Proximity partners of BirA-tagged alpha-catenin in human HLF liver cancer cells

Alpha-catenin (CTNNA1) links cadherin–catenin complexes at adherens junctions to the actin cytoskeleton, and it is also found in the cytoplasm. In HLF hepatocellular carcinoma cells, doxycycline switched on alpha-catenin fused to the biotin ligase BirA, and added biotin let the ligase tag nearby proteins. The tagged proteins were captured on streptavidin beads and compared with pull-downs from cells carrying BirA alone.

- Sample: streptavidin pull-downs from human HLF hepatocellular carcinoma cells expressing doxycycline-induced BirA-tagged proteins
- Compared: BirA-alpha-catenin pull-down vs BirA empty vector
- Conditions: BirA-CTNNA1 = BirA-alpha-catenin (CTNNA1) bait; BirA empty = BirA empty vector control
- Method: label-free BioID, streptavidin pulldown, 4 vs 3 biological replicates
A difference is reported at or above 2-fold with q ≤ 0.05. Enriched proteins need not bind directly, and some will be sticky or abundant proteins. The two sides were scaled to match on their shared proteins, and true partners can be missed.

Of 668 proteins tested, 98 were enriched.

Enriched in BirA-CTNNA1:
gene,accession,protein,factor,replicates agreeing,q
CTNND1,O60716,Catenin delta-1,580×,4/4,4e-06
PLEKHA5,Q9HAU0,Pleckstrin homology domain-containing family A member 5,94×,4/4,4e-07
LPP,Q93052,Lipoma-preferred partner,77×,4/4,4e-06
ERBIN,Q96RT1,Erbin,62×,4/4,4e-07
SCRIB,Q14160,Protein scribble homolog,58×,4/4,1e-06
AFDN,P55196,Afadin,45×,4/4,5e-06
TJP1,Q07157,Tight junction protein 1,17×,4/4,5e-06
PDLIM7,Q9NR12,PDZ and LIM domain protein 7,13×,4/4,6e-06
ANK3,Q12955,Ankyrin-3,10×,4/4,1e-06
JUP,P14923,Junction plakoglobin,10×,4/4,0.002
ABLIM1,O14639,Actin-binding LIM protein 1,9.4×,4/4,7e-06
PARD3,Q8TEW0,Partitioning defective 3 homolog,8.7×,4/4,0.0002
PHACTR4,Q8IZ21,Phosphatase and actin regulator 4,8.2×,4/4,2e-05
ECD,O95905,Protein ecdysoneless homolog,7.6×,4/4,0.002
OCLN,Q16625,Occludin,6.9×,4/4,6e-06
NUMB,P49757,Protein numb homolog,6.7×,4/4,0.0001
NAP1L1,P55209,Nucleosome assembly protein 1-like 1,6.4×,4/4,6e-06
NAP1L4,Q99733,Nucleosome assembly protein 1-like 4,5.7×,4/4,2e-05
FERMT2,Q96AC1,Fermitin family homolog 2,5.4×,4/4,2e-05
CLMN,Q96JQ2,Calmin,5.2×,4/4,0.0001
MAP4K4,O95819,Mitogen-activated protein kinase kinase kinase kinase 4,5.1×,4/4,0.0003
EGFR,P00533,Epidermal growth factor receptor,5.1×,4/4,5e-05
TJP2,Q9UDY2,Tight junction protein 2,4.7×,4/4,0.0004
CEP55,Q53EZ4,Centrosomal protein of 55 kDa,4.5×,4/4,0.0002
CD44,P16070,CD44 antigen,4.3×,4/4,8e-05
NF2,P35240,Merlin,3.5×,4/4,0.0002
TXNL1,O43396,Thioredoxin-like protein 1,3.3×,4/4,0.0008
SPTBN1,Q01082,"Spectrin beta chain, non-erythrocytic 1",3.3×,4/4,0.03
UTRN,P46939,Utrophin,3.3×,4/4,0.0005
STEAP3,Q658P3,Metalloreductase STEAP3,3×,4/4,0.001
ITGB1,P05556,Integrin beta-1,3×,4/4,0.0002
SNAP23,O00161,Synaptosomal-associated protein 23,2.9×,4/4,0.005
EPB41L2,O43491,Band 4.1-like protein 2,2.8×,4/4,0.006
NIBAN2,Q96TA1,Protein Niban 2,2.7×,4/4,0.0004
PSMD4,P55036,26S proteasome non-ATPase regulatory subunit 4,2.5×,4/4,0.0003
DST,Q03001,Dystonin,2.5×,4/4,0.003
NSFL1C,Q9UNZ2,NSFL1 cofactor p47,2.5×,4/4,0.003
RAI14,Q9P0K7,Ankycorbin,2.5×,4/4,0.002
CYFIP1,Q7L576,Cytoplasmic FMR1-interacting protein 1,2.4×,4/4,0.002
SEPTIN2,Q15019,Septin-2,2.3×,4/4,0.008
ZYX,Q15942,Zyxin,2.2×,4/4,0.002
VCL,P18206,Vinculin,2.2×,4/4,0.003
MYO1B,O43795,Unconventional myosin-Ib,2.2×,4/4,0.001
LTV1,Q96GA3,Protein LTV1 homolog,2.1×,4/4,0.002
ZC3HAV1,Q7Z2W4,Zinc finger CCCH-type antiviral protein 1,2.1×,4/4,0.002
STAU1,O95793,Double-stranded RNA-binding protein Staufen homolog 1,2.1×,4/4,0.002
NMT1,P30419,Glycylpeptide N-tetradecanoyltransferase 1,2×,4/4,0.006
SLC3A2,P08195,Amino acid transporter heavy chain SLC3A2,2×,4/4,0.004

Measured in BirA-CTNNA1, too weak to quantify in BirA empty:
gene name,accession,name,replicates detected
CTNNA1,P35221,Catenin alpha-1,4/4
KIAA1217,Q5T5P2,Sickle tail protein homolog,4/4
CTNNB1,P35222,Catenin beta-1,4/4
NHS,Q6T4R5,Actin remodeling regulator NHS,4/4
ARHGAP21,Q5T5U3,Rho GTPase-activating protein 21,4/4
JCAD,Q9P266,Junctional cadherin 5-associated protein,4/4
APC,P25054,Adenomatous polyposis coli protein,4/4
PKP4,Q99569,Plakophilin-4,4/4
UACA,Q9BZF9,Uveal autoantigen with coiled-coil domains and ankyrin repeats,4/4
PLEKHA6,Q9Y2H5,Pleckstrin homology domain-containing family A member 6,4/4
SIPA1L3,O60292,Signal-induced proliferation-associated 1-like protein 3,4/4
ARHGAP32,A7KAX9,Rho GTPase-activating protein 32,4/4
ZDHHC5,Q9C0B5,Palmitoyltransferase ZDHHC5,4/4
USP54,Q70EL1,Ubiquitin carboxyl-terminal hydrolase 54,4/4
DSG2,Q14126,Desmoglein-2,4/4
DSC2,Q02487,Desmocollin-2,4/4
CGN,Q9P2M7,Cingulin,4/4
CCDC85C,A6NKD9,Coiled-coil domain-containing protein 85C,4/4
NECTIN3,Q9NQS3,Nectin-3,4/4
NOTCH2,Q04721,Neurogenic locus notch homolog protein 2,4/4
FRMD4A,Q9P2Q2,FERM domain-containing protein 4A,4/4
LZTS2,Q9BRK4,Leucine zipper putative tumor suppressor 2,4/4
PPP1R13B,Q96KQ4,Apoptosis-stimulating of p53 protein 1,4/4
MAGI1,Q96QZ7,"Membrane-associated guanylate kinase, WW and PDZ domain-containing protein 1",4/4
DLG5,Q8TDM6,Disks large homolog 5,4/4
PKP2,Q99959,Plakophilin-2,4/4
PCDH7,O60245,Protocadherin-7,4/4
EFR3B,Q9Y2G0,Protein EFR3 homolog B,4/4
FLOT1,O75955,Flotillin-1,4/4
USP6NL,Q92738,USP6 N-terminal-like protein,4/4
CXADR,P78310,Coxsackievirus and adenovirus receptor,4/4
ARVCF,O00192,Splicing regulator ARVCF,4/4
MARK2,Q7KZI7,Serine/threonine-protein kinase MARK2,4/4
DLG1,Q12959,Disks large homolog 1,4/4
ATP1A1/ATP1A3,P05023,Sodium/potassium-transporting ATPase subunit alpha-1,4/4
VANGL1,Q8TAA9,Vang-like protein 1,4/4
SHISA2,Q6UWI4,Protein shisa-2 homolog,4/4
KIRREL1,Q96J84,Kin of IRRE-like protein 1,4/4
GPRIN1,Q7Z2K8,G protein-regulated inducer of neurite outgrowth 1,4/4
XIRP2,A4UGR9,Xin actin-binding repeat-containing protein 2,4/4
FXR2,P51116,RNA-binding protein FXR2,4/4
TNIK,Q9UKE5,TRAF2 and NCK-interacting protein kinase,4/4
LATS2,Q9NRM7,Serine/threonine-protein kinase LATS2,4/4
MARK3,P27448,MAP/microtubule affinity-regulating kinase 3,4/4
SH3BP4,Q9P0V3,SH3 domain-binding protein 4,4/4
VASN,Q6EMK4,Vasorin,4/4
UBE2O,Q9C0C9,(E3-independent) E2 ubiquitin-conjugating enzyme,4/4
EGLN1,Q9GZT9,Egl nine homolog 1,4/4
NAV1,Q8NEY1,Neuron navigator 1,4/4
TNS2,Q63HR2,Tensin-2,4/4

Enriched proteins include the core cadherin–catenin complex (catenin delta-1, beta-catenin, plakoglobin) and afadin, together with tight-junction and polarity proteins such as ZO-1, ZO-2, occludin, scribble, erbin and PARD3. Actin-associated LIM proteins (PDLIM7, ABLIM1) and the cytokinesis regulator CEP55 are also enriched. Proximity labelling reports neighbours within a few nanometres, so not every enriched protein binds alpha-catenin directly.